# HECTD3 E3 ubiquitin-protein ligase HECTD3, Homo sapiens (entries 1 to 250 of 501)

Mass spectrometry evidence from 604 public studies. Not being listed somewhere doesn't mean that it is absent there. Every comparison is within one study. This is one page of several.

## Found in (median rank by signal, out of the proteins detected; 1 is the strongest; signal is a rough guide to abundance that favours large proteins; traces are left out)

femoral artery; no. 120 of 3600 (1 study)
mature scar; no. 150 of 1400 (1 study)
aortic smooth muscle cells; no. 320 of 5300 (1 study)
right atrial appendage; no. 320 of 3900 (1 study)
lung alveoli; no. 270 of 1700 (1 study)
placenta barrier model; no. 730 of 7000 (1 study)
oral squamous cell carcinoma; no. 640 of 4600 (1 study)
intestine; no. 550 of 2400 (2 studies, 460 to 640)
jejunal mucosa; no. 930 of 6400 (1 study)
jejunal enterocytes; no. 920 of 6200 (1 study)
cytotrophoblast progenitor cells; no. 650 of 2900 (1 study)
intervertebral disc; no. 550 of 1400 (1 study)
LM2 cells; no. 1300 of 7400 (1 study)
blood platelets; no. 880 of 3200 (3 studies, 590 to 1200)
blood; no. 960 of 3400 (1 study)
skeletal muscle fibers; no. 730 of 1900 (4 studies, 490 to 2000)
patient-derived glioblastoma cells; no. 1100 of 4100 (1 study)
duodenum; no. 650 of 1500 (1 study)
LX-2 cells; no. 1400 of 7300 (2 studies, 960 to 1900)
JJN-3 cells; no. 1700 of 8400 (1 study)
prostate cancer organoids; no. 1500 of 7100 (1 study)
small intestine epithelium; no. 560 of 890 (1 study)
intervertebral disc (Homo sapiens with Mycobacterium tuberculosis); no. 700 of 1400 (1 study)
platelets; no. 1100 of 3300 (6 studies, 790 to 2400)
NCI-H929 cells; no. 1900 of 8500 (1 study)
OCI-Ly1 cells; no. 1900 of 7900 (1 study)
anterior lens capsule; no. 1600 of 5500 (1 study)
RC-K8 cells; no. 2000 of 7800 (1 study)
synovial fibroblasts; no. 1800 of 6000 (1 study)
cardiac endothelial cells; no. 2200 of 8400 (1 study)
kidney endothelial cells; no. 2200 of 8500 (1 study)
TEX cells; no. 1900 of 6800 (1 study)
ileum; no. 1400 of 3500 (1 study)
HFFF2 cells (Homo sapiens with Human betaherpesvirus 5); no. 2000 of 6800 (1 study)
MEL202 R625G-DEG cells; no. 2100 of 7900 (1 study)
white matter; no. 2000 of 6900 (1 study)
blood outgrowth endothelial cells; no. 2200 of 8300 (1 study)
lung endothelial cells; no. 2200 of 8500 (1 study)
SW1990 cells; no. 2000 of 7000 (1 study)
fibroblasts (Homo sapiens with Murine respirovirus); no. 2100 of 7300 (1 study)
aortic endothelial cells; no. 2300 of 8600 (1 study)
colon goblet cells; no. 2000 of 6800 (1 study)
bronchoalveolar lavage fluid; no. 1700 of 4600 (1 study)
kidney tubulointerstitium; no. 2100 of 6800 (1 study)
dermal microvascular endothelial cells; no. 2100 of 6700 (2 studies, 1200 to 2900)
brain endothelial cells; no. 2300 of 8500 (1 study)
liver sinusoidal endothelial cells; no. 2100 of 6800 (1 study)
osteoblasts; no. 2200 of 7100 (1 study)
liver endothelial cells; no. 2400 of 8400 (1 study)
fibroblasts (Homo sapiens with human cytomegalovirus); no. 2100 of 6600 (1 study)
A-498 cells; no. 2200 of 7400 (1 study)
bone marrow mesenchymal stem cells; no. 2200 of 7100 (1 study)
SaOS-2 cells; no. 2200 of 7000 (1 study)
1321N1 cells; no. 2800 of 11000 (1 study)
organotypic epidermis; no. 2200 of 6700 (1 study)
left atrium; no. 2000 of 5300 (1 study)
HaCaT cells (Homo sapiens with Human alphaherpesvirus 1); no. 2100 of 5800 (1 study)
occipital artery; no. 1800 of 4200 (1 study)
A549-hACE2 cells (Homo sapiens with Severe acute respiratory syndrome coronavirus 2); no. 2300 of 6700 (1 study)
medulloblastoma tumor; no. 2600 of 8300 (1 study)
A549-hACE2 cells; no. 2300 of 6700 (1 study)
soleus muscle; no. 2000 of 4700 (2 studies, 1400 to 2500)
MRC-5 cells; no. 2200 of 5900 (1 study)
MRC-5 cells (Homo sapiens with Simian adenovirus Y25 with Severe acute respiratory syndrome coronavirus 2); no. 2200 of 5900 (1 study)
GP2d cells; no. 2300 of 6200 (1 study)
kidney tubular epithelial cells; no. 2800 of 9200 (1 study)
monocyte-derived macrophages; no. 2200 of 5700 (4 studies, 1500 to 3000)
HFFF-TERT fibroblasts (Homo sapiens with Human betaherpesvirus 5); no. 2500 of 7000 (2 studies)
NCI-H660 cells; no. 2900 of 9500 (1 study)
synovial membrane; no. 2500 of 7000 (1 study)
prefrontal cortex; no. 2700 of 8500 (1 study)
peripheral blood mononuclear cells; no. 2300 of 6100 (4 studies, 1500 to 3100)
mature monocyte-derived dendritic cells; no. 1800 of 3800 (1 study)
VL-17A cells; no. 2400 of 6100 (1 study)
blood neutrophils; no. 1900 of 4100 (6 studies, 1600 to 2600)
SK-MEL-28 cells; no. 3200 of 11000 (1 study)
OECM-1 cells; no. 2500 of 6700 (1 study)
Ishikawa cells; no. 2500 of 6800 (1 study)
HEK293 Flp-In cells; no. 2800 of 8400 (1 study)
NALM-6 cells; no. 2700 of 8100 (1 study)
sperm; no. 2500 of 6800 (2 studies, 2000 to 3000)
intestinal organoid monolayers (Homo sapiens with microbial community); no. 2400 of 6300 (1 study)
lung; no. 3000 of 9800 (2 studies, 2800 to 3300)
kidney; no. 2200 of 5200 (2 studies, 2100 to 2300)
induced neurons; no. 2700 of 7600 (3 studies, 1700 to 3200)
right atrium; no. 2300 of 5300 (1 study)
Flp-In T-REx 293 cells; no. 2800 of 8300 (1 study)
KBM-7 cells; no. 2700 of 7500 (1 study)
medulloblastoma; no. 2700 of 7700 (2 studies, 2500 to 2900)
memory T cells; no. 2300 of 5500 (1 study)
pleura; no. 2300 of 5500 (1 study)
cerebral cortex; no. 2300 of 5200 (2 studies, 2100 to 2400)
Flp-In 293 cells; no. 2700 of 7700 (1 study)
iPSC-derived microglia; no. 2600 of 6700 (2 studies, 2300 to 2800)
jejunal enteroids; no. 2600 of 6700 (1 study)
dermal lymphatic endothelial cells; no. 2100 of 4600 (1 study)
monocyte-derived mature dendritic cells; no. 2000 of 3900 (1 study)
SNU-387 cells; no. 2500 of 6300 (2 studies, 1700 to 3300)
HCCLM3 cells; no. 2400 of 5800 (1 study)
Mast97 cells; no. 3000 of 8700 (1 study)
intestinal epithelial cell monolayers; no. 2400 of 5500 (1 study)
D283 Med cells; no. 3100 of 9600 (1 study)
left ventricle; no. 2300 of 5000 (3 studies, 2000 to 4100)
pancreatic tumor; no. 2800 of 7600 (3 studies, 1700 to 4000)
iPSC-derived macrophages; no. 2700 of 7200 (2 studies, 2700 to 2800)
LS180 cells; no. 3400 of 11000 (1 study)
macrophages; no. 2000 of 3600 (2 studies, 1900 to 2000)
HFFF2 cells; no. 2700 of 6700 (1 study)
CD8+ CAR-T cells; no. 2600 of 6400 (1 study)
adrenal gland; no. 2700 of 6900 (2 studies, 2700 to 2800)
cervical squamous cell carcinoma cells; no. 2600 of 6300 (1 study)
osteosarcoma cells; no. 2800 of 7100 (1 study)
HUVEC; no. 2700 of 6500 (5 studies, 2500 to 3200)
THP-1 macrophages; no. 2800 of 7100 (1 study)
BJ-5ta cells; no. 2600 of 6400 (1 study)
pancreatic islets; no. 2500 of 5800 (2 studies, 2300 to 2800)
MFM223 and MDA-MB-231 cells; no. 2800 of 6900 (1 study)
KCNR cells; no. 3100 of 8700 (1 study)
giant cell tumor of bone cells; no. 2800 of 7000 (1 study)
cancer-associated fibroblasts; no. 2700 of 6700 (2 studies)
ARPE-19 cells; no. 2700 of 6600 (2 studies, 2300 to 3100)
heart left ventricle; no. 2800 of 6800 (2 studies, 2500 to 3000)
bone marrow mesenchymal stromal cells; no. 2600 of 5800 (1 study)
BT-549 cells; no. 2800 of 7000 (3 studies, 2600 to 3300)
kidney tubules; no. 2400 of 5000 (1 study)
UPMD2 cells; no. 1900 of 3200 (1 study)
MCF7 and T47D cells; no. 2900 of 7400 (1 study)
monocyte-derived mature dendritic cells (Homo sapiens with Human alphaherpesvirus 1); no. 2100 of 3900 (1 study)
colon mucosa; no. 2100 of 3700 (4 studies, 1900 to 2200)
MAST109 cells; no. 3200 of 8700 (1 study)
coronary artery endothelial cells; no. 2400 of 4800 (1 study)
colon; no. 2300 of 4600 (4 studies, 900 to 3600)
skin organoid epidermis; no. 2900 of 7100 (1 study)
cultured adipocytes; no. 2700 of 6000 (1 study)
enteroids; no. 2800 of 6300 (1 study)
glioblastoma cells; no. 3000 of 7200 (3 studies, 2400 to 3500)
lymphoma cell lines; no. 3300 of 9100 (1 study)
trophoblast stem cells; no. 2500 of 5200 (2 studies, 1700 to 3300)
A549 cells (Homo sapiens with Severe acute respiratory syndrome coronavirus 2); no. 2500 of 5200 (2 studies, 1900 to 3100)
hepatic stellate cells; no. 2800 of 6400 (1 study)
Merkel cell carcinoma xenograft tumor (Homo sapiens with Mus musculus); no. 3600 of 11000 (1 study)
A549-ACE2 cells; no. 2800 of 6300 (1 study)
VCaP cells; no. 3000 of 7100 (1 study)
GAMG cells; no. 3000 of 7000 (2 studies, 2600 to 3300)
A549-ACE2 cells (Homo sapiens with Severe acute respiratory syndrome coronavirus 2); no. 2800 of 6300 (1 study)
MNT-1 cells; no. 2700 of 5800 (2 studies, 2300 to 3100)
skin fibroblasts; no. 2300 of 4300 (6 studies, 1800 to 3400)
hepatocyte spheroids; no. 2200 of 3700 (1 study)
Huh1 cells; no. 2700 of 5900 (2 studies, 1800 to 3700)
pancreatic stellate cells; no. 2300 of 4200 (1 study)
brain microvascular endothelial cells; no. 2500 of 4900 (5 studies, 2500 to 3600)
Huh7 cells; no. 3400 of 9000 (4 studies, 2500 to 4100)
melanoma; no. 3100 of 7300 (3 studies, 1900 to 4000)
monocytes; no. 2300 of 3900 (1 study)
QBI-293 cells; no. 3000 of 7000 (1 study)
LP-1 cells; no. 3300 of 8100 (1 study)
HEK293A cells; no. 2400 of 4400 (1 study)
SK-BR-3 cells; no. 2700 of 5600 (1 study)
HT-1080 cells; no. 3300 of 8200 (3 studies, 3300 to 4700)
KGN cells; no. 2400 of 4200 (2 studies, 2100 to 2700)
LNCaP cells; no. 2900 of 6300 (5 studies, 1500 to 3800)
endothelial colony forming cells; no. 3400 of 8300 (1 study)
SK-MEL-239 cells; no. 2500 of 4700 (1 study)
HFF-1 cells (Homo sapiens with Monkeypox virus); no. 2000 of 3000 (1 study)
circulating osteoprogenitor cells; no. 2000 of 2900 (1 study)
kidney cortex; no. 2900 of 6200 (1 study)
BT-20 cells; no. 2900 of 6000 (2 studies, 2600 to 3100)
A673 cells; no. 2800 of 5900 (2 studies, 2300 to 3400)
high-grade glioma; no. 2500 of 4600 (1 study)
pancreatic neuroendocrine neoplasm; no. 3100 of 7000 (1 study)
retinal pigment epithelium; no. 3100 of 7100 (1 study)
naive T cells; no. 2700 of 5400 (1 study)
bone marrow stromal stem cells; no. 2300 of 3700 (1 study)
NCI-H2030 cells; no. 2600 of 5000 (1 study)
cortical organoids; no. 2800 of 5500 (2 studies, 2700 to 2800)
SEM cells; no. 3400 of 8100 (1 study)
endothelial cells; no. 2500 of 4300 (1 study)
patient-derived tumoroids; no. 3100 of 6600 (1 study)
lentoid bodies; no. 3500 of 8700 (1 study)
LNCaP AI cells; no. 3100 of 6700 (1 study)
mesenchymal stem cells; no. 3100 of 6900 (2 studies, 2900 to 3400)
CA1 region of hippocampus; no. 2800 of 5300 (1 study)
U251 cells; no. 3100 of 6600 (2 studies, 2700 to 3500)
Ewing sarcoma xenograft tumors (Homo sapiens with Mus musculus); no. 2800 of 5600 (1 study)
COR-L24 cells; no. 3500 of 8500 (1 study)
Purkinje cells; no. 2200 of 3400 (1 study)
CD34+ hematopoietic stem/progenitor cells; no. 3200 of 7000 (1 study)
T24 cells; no. 3300 of 7700 (2 studies, 2800 to 3900)
MM.1S cells; no. 3100 of 6800 (5 studies, 2100 to 4000)
MD55A3 cells; no. 3400 of 7700 (1 study)
microglia; no. 3300 of 7200 (1 study)
hepatocytes; no. 2500 of 4100 (3 studies, 2300 to 2900)
SH-SY5Y cells; no. 3600 of 8700 (7 studies, 2300 to 5600)
SK-HEP-1 cells; no. 2400 of 3600 (1 study)
hippocampus; no. 2800 of 5300 (1 study)
pancreas; no. 3100 of 6200 (3 studies, 2200 to 3500)
T cells; no. 2700 of 4900 (2 studies, 2600 to 2800)
THP-1 macrophages (Homo sapiens with Vaccinia virus); no. 3300 of 7200 (1 study)
HUVEC-CS cells; no. 3000 of 5900 (1 study)
temporal lobe; no. 2400 of 3800 (1 study)
breast; no. 3200 of 6600 (2 studies, 3000 to 3400)
DAOY cells; no. 3000 of 5900 (2 studies)
cerebellum; no. 2500 of 3800 (2 studies, 2400 to 2500)
dermal fibroblasts; no. 3100 of 6100 (4 studies, 2400 to 3400)
naive pluripotent stem cells; no. 2600 of 4300 (1 study)
SW1463 cells; no. 3700 of 8600 (1 study)
cultured cancer cells; no. 3600 of 8300 (1 study)
exocrine pancreas parenchyma; no. 3100 of 5900 (1 study)
exocrine pancreas; no. 3000 of 5800 (2 studies, 2700 to 3400)
KM12L4a cells; no. 3000 of 5600 (1 study)
cultured breast cell line; no. 3300 of 6900 (1 study)
MDA-MB-231 cells; no. 3300 of 6600 (11 studies, middle half 3100 to 3500)
colorectal tumor; no. 3100 of 6100 (3 studies, 2300 to 3200)
1BR3-hTERT cells; no. 3400 of 7400 (1 study)
entorhinal cortex; no. 2800 of 4800 (1 study)
keratinocytes; no. 2600 of 4300 (1 study)
OPM-2 cells; no. 3600 of 8100 (1 study)
HaCaT cells; no. 3700 of 8400 (3 studies, 2100 to 3900)
T-REx-293 cells; no. 3400 of 7100 (2 studies, 3300 to 3500)
colon organoids; no. 3000 of 5400 (2 studies, 2000 to 4000)
renal proximal tubular epithelial cells (Homo sapiens with BK polyomavirus); no. 3500 of 7500 (1 study)
colorectal adenoma; no. 2900 of 5200 (2 studies, 2900 to 3000)
SET-2 cells; no. 3100 of 5900 (1 study)
RKO cells; no. 3400 of 7100 (4 studies, 2400 to 4000)
breast tumor; no. 2800 of 4900 (3 studies, 1700 to 3300)
foreskin fibroblasts; no. 3500 of 7200 (1 study)
HMC3 cells; no. 3700 of 8200 (1 study)
K029A cells; no. 3300 of 6600 (1 study)
293T cells; no. 3600 of 7600 (1 study)
EA.hy926 cells; no. 3600 of 7900 (2 studies, 3600 to 3700)
HEK293 cells; no. 3500 of 7200 (25 studies, middle half 2800 to 3900)
WM239A cells; no. 3500 of 7200 (1 study)
iPSC-derived cardioids; no. 2800 of 4600 (1 study)
temporal artery; no. 2700 of 4200 (1 study)
articular chondrocytes; no. 3500 of 7200 (1 study)
293T cells (Homo sapiens with Severe acute respiratory syndrome coronavirus 2); no. 3600 of 7600 (1 study)
AML blasts; no. 3100 of 5800 (2 studies, 2900 to 3400)
neutrophils; no. 2600 of 4100 (2 studies, 2200 to 3100)
PC-3 cells; no. 3400 of 6900 (7 studies, 2100 to 4800)
MKL-1 cells (Homo sapiens with Merkel cell polyomavirus); no. 2600 of 3900 (1 study)
A549 cells; no. 3400 of 6900 (21 studies, middle half 3000 to 3800)
skin; no. 2900 of 5000 (2 studies, 2700 to 3200)
bone marrow plasma cells; no. 3200 of 5900 (1 study)
iPSC-derived neurons; no. 3600 of 7500 (4 studies, 2800 to 4500)
nasal mucosa; no. 2600 of 4000 (1 study)
MDA-MB-468 cells; no. 3400 of 6700 (3 studies, 2900 to 3500)
Caco-2 cells; no. 3300 of 6300 (2 studies, 1500 to 5100)
A549 cells (Homo sapiens with Influenza B virus); no. 3000 of 5300 (1 study)
T47D cells; no. 3100 of 5600 (3 studies, 2900 to 3400)
prostate cancer cells; no. 4100 of 9600 (1 study)